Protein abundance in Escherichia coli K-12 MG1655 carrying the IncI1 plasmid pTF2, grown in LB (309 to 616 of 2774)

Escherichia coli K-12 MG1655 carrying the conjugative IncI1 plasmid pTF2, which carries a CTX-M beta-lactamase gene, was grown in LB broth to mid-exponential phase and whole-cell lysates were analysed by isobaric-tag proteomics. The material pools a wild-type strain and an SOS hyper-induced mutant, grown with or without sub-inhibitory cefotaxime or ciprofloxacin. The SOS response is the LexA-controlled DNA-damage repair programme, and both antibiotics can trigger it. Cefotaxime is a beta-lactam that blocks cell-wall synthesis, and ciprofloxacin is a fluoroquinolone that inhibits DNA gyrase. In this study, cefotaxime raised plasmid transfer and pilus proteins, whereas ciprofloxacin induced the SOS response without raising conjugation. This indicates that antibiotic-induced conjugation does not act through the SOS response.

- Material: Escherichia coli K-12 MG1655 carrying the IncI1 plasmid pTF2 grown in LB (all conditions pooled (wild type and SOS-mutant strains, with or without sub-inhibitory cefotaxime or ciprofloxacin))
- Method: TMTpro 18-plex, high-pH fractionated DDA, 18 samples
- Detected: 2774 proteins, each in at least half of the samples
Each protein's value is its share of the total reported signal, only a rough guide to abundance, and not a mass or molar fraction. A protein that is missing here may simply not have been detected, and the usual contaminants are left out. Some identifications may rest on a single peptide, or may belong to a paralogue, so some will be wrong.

Rank,Gene,Protein,Share (%)
309,acrB,multidrug efflux pump RND permease AcrB,0.077
310,ompT,omptin family outer membrane protease OmpT,0.077
311,ldhA,D-lactate dehydrogenase,0.077
312,ushA,5'-nucleotidase/UDP-sugar hydrolase,0.076
313,map,methionine aminopeptidase,0.076
314,ydeN,putative sulfatase YdeN,0.076
315,ppk,polyphosphate kinase,0.076
316,rpiA,ribose-5-phosphate isomerase A,0.076
317,fdnG,formate dehydrogenase N subunit alpha,0.076
318,rpsF,30S ribosomal subunit protein S6,0.076
319,adk,adenylate kinase,0.076
320,frr,ribosome-recycling factor,0.076
321,rnb,,0.075
322,rpsM,30S ribosomal subunit protein S13,0.075
323,ftsY,signal recognition particle receptor,0.075
324,tolB,Tol-Pal system periplasmic protein TolB,0.075
325,infC,translation initiation factor IF-3,0.074
326,cspE,transcription antiterminator and regulator of RNA stability CspE,0.074
327,rplU,50S ribosomal subunit protein L21,0.073
328,acs,acetyl-CoA synthetase (AMP-forming),0.073
329,nrdD,anaerobic ribonucleoside-triphosphate reductase,0.073
330,cspC,transcription antiterminator and regulator of mRNA stability CspC,0.073
331,sthA,soluble pyridine nucleotide transhydrogenase,0.072
332,pyrH,UMP kinase,0.072
333,yajQ,nucleotide binding protein YajQ,0.072
334,nuoF,NADH:quinone oxidoreductase subunit F,0.072
335,hisS,histidine--tRNA ligase,0.072
336,asnS,asparagine--tRNA ligase,0.072
337,lptD,lipopolysaccharide assembly protein LptD,0.072
338,speA,biosynthetic arginine decarboxylase,0.072
339,pdxB,erythronate-4-phosphate dehydrogenase,0.072
340,csrA,carbon storage regulator,0.071
341,deoC,deoxyribose-phosphate aldolase,0.071
342,aidB,putative acyl-CoA dehydrogenase AidB,0.071
343,potD,spermidine preferential ABC transporter periplasmic binding protein,0.071
344,hyaA,hydrogenase 1 small subunit,0.071
345,napA,periplasmic nitrate reductase subunit NapA,0.071
346,srmB,ATP-dependent RNA helicase SrmB,0.071
347,udp,uridine phosphorylase,0.071
348,rpsN,30S ribosomal subunit protein S14,0.07
349,bglA,6-phospho-beta-glucosidase A,0.07
350,lsrF,"3-hydroxy-2,4-pentadione 5-phosphate thiolase",0.07
351,glgC,glucose-1-phosphate adenylyltransferase,0.07
352,gadC,L-glutamate:4-aminobutyrate antiporter,0.07
353,trpS,tryptophan--tRNA ligase,0.069
354,nagB,glucosamine-6-phosphate deaminase,0.069
355,menB,"1,4-dihydroxy-2-naphthoyl-CoA synthase",0.069
356,treC,trehalose-6-phosphate hydrolase,0.069
357,pfkB,6-phosphofructokinase 2,0.068
358,glmU,fused N-acetylglucosamine-1-phosphate uridyltransferase and glucosamine-1-phosphate acetyltransferase,0.068
359,sdhB,"succinate:quinone oxidoreductase, iron-sulfur cluster binding protein",0.068
360,parC,DNA topoisomerase IV subunit A,0.068
361,ybaY,PF09619 family lipoprotein YbaY,0.068
362,metQ,L-methionine/D-methionine ABC transporter membrane anchored binding protein,0.068
363,ddlA,D-alanine--D-alanine ligase A,0.067
364,ybiB,nonspecific DNA-binding protein YbiB,0.067
365,rpsT,30S ribosomal subunit protein S20,0.067
366,hemL,"glutamate-1-semialdehyde 2,1-aminomutase",0.067
367,sspA,stringent starvation protein A,0.066
368,nrdB,ribonucleoside-diphosphate reductase 1 subunit beta,0.066
369,ygfZ,folate-binding protein,0.066
370,ppnN,nucleotide 5'-monophosphate nucleosidase,0.066
371,rhlB,ATP-dependent RNA helicase RhlB,0.065
372,otsA,trehalose-6-phosphate synthase,0.065
373,rplN,50S ribosomal subunit protein L14,0.065
374,sdaA,L-serine deaminase I,0.065
375,nusG,transcription termination/antitermination factor NusG,0.065
376,pyrI,"aspartate carbamoyltransferase, PyrI subunit",0.065
377,ispG,(E)-4-hydroxy-3-methylbut-2-enyl-diphosphate synthase (flavodoxin),0.065
378,purB,adenylosuccinate lyase,0.064
379,yfeX,porphyrinogen peroxidase,0.064
380,gcd,quinoprotein glucose dehydrogenase,0.064
381,hldE,fused heptose 7-phosphate kinase/heptose 1-phosphate adenyltransferase,0.064
382,ribE,"6,7-dimethyl-8-ribityllumazine synthase",0.064
383,fhuA,ferrichrome outer membrane transporter/phage receptor,0.064
384,rpe,ribulose-phosphate 3-epimerase,0.064
385,gor,glutathione reductase (NADPH),0.064
386,arcB,sensor histidine kinase ArcB,0.064
387,fruB,fructose-specific PTS multiphosphoryl transfer protein FruB,0.064
388,nanA,N-acetylneuraminate lyase,0.063
389,yghA,NADP(+)-dependent aldehyde reductase,0.063
390,purL,phosphoribosylformylglycinamide synthetase,0.063
391,asd,aspartate-semialdehyde dehydrogenase,0.063
392,gstA,glutathione S-transferase GstA,0.063
393,mrp,P-loop NTPase family protein Mrp,0.063
394,wzzB,O-antigen co-polymerase,0.062
395,tldE,metalloprotease subunit TldE,0.062
396,rpsL,30S ribosomal subunit protein S12,0.062
397,yqhD,NADPH-dependent aldehyde reductase YqhD,0.062
398,opgH,osmoregulated periplasmic glucans biosynthesis protein H,0.062
399,prfB,peptide chain release factor RF2,0.062
400,slt,soluble lytic murein transglycosylase,0.062
401,prfC,peptide chain release factor RF3,0.061
402,tcyJ,cystine ABC transporter periplasmic binding protein,0.061
403,gmhA,D-sedoheptulose 7-phosphate isomerase,0.061
404,uvrB,UvrABC excision nuclease subunit B,0.061
405,gatD,galactitol-1-phosphate 5-dehydrogenase,0.061
406,lpoA,outer membrane lipoprotein - activator of MrcA activity,0.061
407,eda,KHG/KDPG aldolase,0.06
408,ptsG,glucose-specific PTS enzyme IIBC component,0.06
409,deoA,thymidine phosphorylase,0.06
410,gpr,L-glyceraldehyde 3-phosphate reductase,0.06
411,ivy,"periplasmic chaperone, inhibitor of vertebrate C-type lysozyme",0.06
412,treA,periplasmic trehalase,0.06
413,hemX,PF04375 family protein HemX,0.06
414,trxB,thioredoxin reductase,0.06
415,frdB,fumarate reductase iron-sulfur protein,0.059
416,rplW,50S ribosomal subunit protein L23,0.059
417,grxB,reduced glutaredoxin 2,0.059
418,mreB,dynamic cytoskeletal protein MreB,0.059
419,gltI,glutamate/aspartate ABC transporter periplasmic binding protein,0.059
420,glpC,anaerobic glycerol-3-phosphate dehydrogenase subunit C,0.058
421,ydcL,DUF3313 domain-containing lipoprotein YdcL,0.058
422,glsA,glutaminase 1,0.058
423,yjgR,DUF853 domain-containing protein YjgR,0.058
424,argG,argininosuccinate synthetase,0.058
425,ybeZ,PhoH-like protein,0.058
426,artI,putative ABC transporter periplasmic binding protein ArtI,0.058
427,pssA,phosphatidylserine synthase,0.058
428,rpsJ,30S ribosomal subunit protein S10,0.058
429,flu,self recognizing antigen 43 (Ag43) autotransporter,0.058
430,serC,phosphoserine/phosphohydroxythreonine aminotransferase,0.058
431,thrC,threonine synthase,0.058
432,ybeL,DUF1451 domain-containing protein YbeL,0.058
433,curA,NADPH-dependent curcumin/dihydrocurcumin reductase,0.057
434,ybaB,putative nucleoid-associated protein YbaB,0.057
435,lldD,L-lactate dehydrogenase,0.057
436,glf,UDP-galactopyranose mutase,0.057
437,degQ,periplasmic serine endoprotease,0.057
438,gldA,"L-1,2-propanediol dehydrogenase/glycerol dehydrogenase",0.057
439,rplQ,50S ribosomal subunit protein L17,0.057
440,carA,carbamoyl-phosphate synthetase small subunit,0.057
441,fbp,"fructose-1,6-bisphosphatase 1",0.057
442,glpA,anaerobic glycerol-3-phosphate dehydrogenase subunit A,0.057
443,yggE,DUF541 domain-containing protein YggE,0.056
444,lcl[617],conjugal transfer protein TraF,0.056
445,malQ,4-alpha-glucanotransferase,0.056
446,gshA,glutamate--cysteine ligase,0.056
447,gltB,glutamate synthase subunit GltB,0.056
448,glaH,glutarate dioxygenase GlaH,0.056
449,yqjD,ribosome- and membrane-associated DUF883 domain-containing protein YqjD,0.056
450,miaB,isopentenyl-adenosine A37 tRNA methylthiolase,0.056
451,hemB,porphobilinogen synthase,0.056
452,hfq,RNA-binding protein Hfq,0.056
453,cysS,cysteine--tRNA ligase,0.056
454,efp,protein chain elongation factor EF-P,0.056
455,acpP,acyl carrier protein,0.056
456,cfa,cyclopropane fatty acyl phospholipid synthase,0.056
457,nagA,N-acetylglucosamine-6-phosphate deacetylase,0.055
458,ydcS,putative ABC transporter periplasmic binding protein/polyhydroxybutyrate synthase,0.055
459,ybgI,radiation resistance protein YbgI,0.055
460,trxA,thioredoxin 1,0.055
461,hflC,regulator of FtsH protease,0.055
462,frmA,S-(hydroxymethyl)glutathione dehydrogenase,0.055
463,yggX,putative Fe(2(+))-trafficking protein,0.055
464,eco,serine protease inhibitor ecotin,0.055
465,rplK,50S ribosomal subunit protein L11,0.055
466,mglA,D-galactose/methyl-galactoside ABC transporter ATP binding subunit,0.055
467,yjbJ,putative stress response protein YjbJ,0.054
468,lcl[965],Hypothetical protein,0.054
469,rlmL,fused 23S rRNA m(2)G2445 methyltransferase and 23S rRNA m(7)G2069 methyltransferase,0.054
470,ycaC,putative hydrolase YcaC,0.054
471,minD,Z-ring positioning protein MinD,0.054
472,hsdM,type I restriction enzyme EcoKI methylase subunit,0.054
473,ugpB,sn-glycerol 3-phosphate ABC transporter periplasmic binding protein,0.053
474,mdaB,NADPH:quinone oxidoreductase MdaB,0.053
475,rimM,ribosome maturation factor RimM,0.053
476,rfbB,"dTDP-glucose 4,6-dehydratase 1",0.053
477,ompR,DNA-binding transcriptional dual regulator OmpR,0.053
478,hupB,DNA-binding protein HU-beta,0.053
479,fabH,3-oxoacyl-,0.053
480,rfbA,glucose-1-phosphate thymidylyltransferase 1,0.053
481,ilvC,ketol-acid reductoisomerase (NADP(+)),0.053
482,asnB,asparagine synthetase B,0.053
483,astC,succinylornithine transaminase,0.052
484,panC,pantothenate synthetase,0.052
485,plsB,glycerol-3-phosphate 1-O-acyltransferase,0.052
486,rpsR,30S ribosomal subunit protein S18,0.052
487,mtlA,mannitol-specific PTS enzyme IICBA component,0.052
488,yfgM,ancillary SecYEG translocon subunit,0.052
489,galE,UDP-glucose 4-epimerase,0.052
490,appA,periplasmic phosphoanhydride phosphatase/multiple inositol-polyphosphate phosphatase,0.051
491,qorA,putative quinone oxidoreductase 1,0.051
492,aroG,"3-deoxy-7-phosphoheptulonate synthase, Phe-sensitive",0.051
493,ompF,outer membrane porin F,0.051
494,yhdH,acrylyl-CoA reductase,0.051
495,ihfB,integration host factor subunit beta,0.051
496,rcsB,DNA-binding transcriptional activator RcsB,0.051
497,yegP,DUF1508 domain-containing protein YegP,0.051
498,bamC,outer membrane protein assembly factor BamC,0.051
499,rbsA,ribose ABC transporter ATP binding subunit,0.051
500,accD,acetyl-CoA carboxyltransferase subunit beta,0.05
501,maoP,macrodomain Ori protein,0.05
502,parE,DNA topoisomerase IV subunit B,0.05
503,yccJ,PF13993 family protein YccJ,0.05
504,ptrA,protease 3,0.05
505,tdcG,L-serine deaminase III,0.049
506,lamB,maltose outer membrane channel/phage lambda receptor protein,0.049
507,rpmC,50S ribosomal subunit protein L29,0.049
508,metH,cobalamin-dependent methionine synthase,0.049
509,mpl,"UDP-N-acetylmuramate--L-alanyl-gamma-D-glutamyl-meso-2,6-diaminoheptanedioate ligase",0.049
510,fabA,beta-hydroxyacyl-acyl carrier protein dehydratase/isomerase,0.049
511,gshB,glutathione synthetase,0.049
512,cnoX,chaperedoxin,0.049
513,pyrD,"dihydroorotate dehydrogenase, type 2",0.049
514,tamB,translocation and assembly module subunit TamB,0.049
515,glgB,"1,4-alpha-glucan branching enzyme",0.049
516,osmY,periplasmic chaperone OsmY,0.048
517,dnaJ,chaperone protein DnaJ,0.048
518,pqiB,intermembrane transport protein PqiB,0.048
519,thiI,tRNA uridine 4-sulfurtransferase,0.047
520,dhaK,dihydroxyacetone kinase subunit K,0.047
521,selB,selenocysteyl-tRNA-specific translation elongation factor,0.047
522,nfsB,NAD(P)H-dependent nitroreductase NfsB,0.047
523,purH,bifunctional AICAR transformylase/IMP cyclohydrolase,0.047
524,rpmF,50S ribosomal subunit protein L32,0.047
525,fumC,fumarase C,0.047
526,slyD,FKBP-type peptidyl-prolyl cis-trans isomerase SlyD,0.047
527,dapB,4-hydroxy-tetrahydrodipicolinate reductase,0.046
528,yhjJ,peptidase M16 family protein YhjJ,0.046
529,ydiJ,putative FAD-linked oxidoreductase YdiJ,0.046
530,patD,gamma-aminobutyraldehyde dehydrogenase,0.046
531,pspA,phage shock protein A,0.046
532,ihfA,integration host factor subunit alpha,0.046
533,pntB,pyridine nucleotide transhydrogenase subunit beta,0.046
534,pdxJ,pyridoxine 5'-phosphate synthase,0.045
535,fucO,"L-1,2-propanediol oxidoreductase",0.045
536,hscA,iron-sulfur cluster biosynthesis chaperone HscA,0.045
537,trpB,tryptophan synthase subunit beta,0.045
538,sbmC,DNA gyrase inhibitor,0.045
539,ycfP,PF05728 family protein YcfP,0.045
540,yhhX,putative oxidoreductase YhhX,0.045
541,ptsP,phosphoenolpyruvate-protein phosphotransferase PtsP,0.045
542,gss,fused glutathionylspermidine amidase/glutathionylspermidine synthetase,0.045
543,alaC,glutamate--pyruvate aminotransferase AlaC,0.045
544,murA,UDP-N-acetylglucosamine 1-carboxyvinyltransferase,0.045
545,uup,ATP-binding protein Uup,0.045
546,ynjE,molybdopterin synthase sulfurtransferase,0.045
547,mscK,"potassium dependent, small conductance mechanosensitive channel",0.045
548,bepA,beta-barrel assembly-enhancing protease,0.045
549,btuB,cobalamin outer membrane transporter,0.045
550,gdhA,glutamate dehydrogenase,0.044
551,srlD,sorbitol-6-phosphate 2-dehydrogenase,0.044
552,malM,maltose regulon periplasmic protein,0.044
553,rlmI,23S rRNA m(5)C1962 methyltransferase,0.044
554,treB,trehalose-specific PTS enzyme IIBC component,0.044
555,uspG,universal stress protein G,0.044
556,infA,translation initiation factor IF-1,0.044
557,pepP,Xaa-Pro aminopeptidase,0.044
558,rplT,50S ribosomal subunit protein L20,0.044
559,dhaM,dihydroxyacetone kinase subunit M,0.044
560,yaeH,DUF3461 domain-containing protein YaeH,0.043
561,mrcB,peptidoglycan glycosyltransferase/peptidoglycan DD-transpeptidase MrcB,0.043
562,bamB,outer membrane protein assembly factor BamB,0.043
563,luxS,S-ribosylhomocysteine lyase,0.043
564,mutS,DNA mismatch repair protein MutS,0.043
565,mtn,5'-methylthioadenosine/S-adenosylhomocysteine nucleosidase,0.043
566,cyoA,cytochrome bo3 subunit 2,0.043
567,proQ,RNA chaperone ProQ,0.043
568,lcl[826],plasmid segregation protein ParM,0.043
569,yiaF,DUF3053 domain-containing protein YiaF,0.043
570,dapD,tetrahydrodipicolinate succinylase,0.043
571,pheS,phenylalanine--tRNA ligase subunit alpha,0.043
572,ubiE,"bifunctional 2-octaprenyl-6-methoxy-1,4-benzoquinol methylase and demethylmenaquinone methyltransferase",0.043
573,galK,galactokinase,0.043
574,proB,glutamate 5-kinase,0.043
575,rimO,ribosomal protein S12 methylthiotransferase RimO,0.043
576,malK,maltose ABC transporter ATP binding subunit,0.043
577,hpt,hypoxanthine phosphoribosyltransferase,0.043
578,sufB,Fe-S cluster scaffold complex subunit SufB,0.043
579,dfp,fused 4'-phosphopantothenoylcysteine decarboxylase and phosphopantothenoylcysteine synthetase,0.043
580,rbsK,ribokinase,0.043
581,hybA,hydrogenase 2 iron-sulfur protein,0.042
582,murE,"UDP-N-acetylmuramoyl-L-alanyl-D-glutamate--2,6-diaminopimelate ligase",0.042
583,yihI,Der GTPase-activating protein YihI,0.042
584,lolB,outer membrane lipoprotein LolB,0.042
585,rpmB,50S ribosomal subunit protein L28,0.042
586,lcl[729],Rpn family recombination-promoting nuclease/putative transposase,0.042
587,relA,GDP/GTP pyrophosphokinase,0.042
588,yicC,putative RNase adaptor protein YicC,0.042
589,iadA,isoaspartyl dipeptidase,0.042
590,aroK,shikimate kinase 1,0.042
591,ligA,DNA ligase,0.042
592,uxuA,D-mannonate dehydratase,0.042
593,fabZ,3-hydroxy-acyl-,0.042
594,wbbK,putative glycosyltransferase WbbK,0.042
595,ubiG,bifunctional 3-demethylubiquinone-8 3-O-methyltransferase and 2-octaprenyl-6-hydroxyphenol methylase,0.042
596,ubiD,3-octaprenyl-4-hydroxybenzoate decarboxylase,0.042
597,gadB,glutamate decarboxylase B,0.042
598,wbbI,"beta-1,6-galactofuranosyltransferase WbbI",0.042
599,yajC,Sec translocon accessory complex subunit YajC,0.042
600,ygiB,DUF1190 domain-containing protein YgiB,0.042
601,mscS,small conductance mechanosensitive channel MscS,0.041
602,der,50S ribosomal subunit stability factor,0.041
603,uspF,universal stress protein F,0.041
604,yjjI,DUF3029 domain-containing protein YjjI,0.041
605,hdhA,7-alpha-hydroxysteroid dehydrogenase,0.041
606,suhB,Nus factor SuhB,0.041
607,mgtA,Mg(2(+)) importing P-type ATPase,0.041
608,manZ,mannose-specific PTS enzyme IID component,0.041
609,apt,adenine phosphoribosyltransferase,0.041
610,guaC,GMP reductase,0.041
611,cpxR,DNA-binding transcriptional dual regulator CpxR,0.041
612,hemC,hydroxymethylbilane synthase,0.041
613,uvrD,DNA helicase II,0.041
614,nrfA,cytochrome c552 nitrite reductase,0.041
615,dadA,D-amino acid dehydrogenase,0.04
616,mipA,MltA-interacting protein,0.04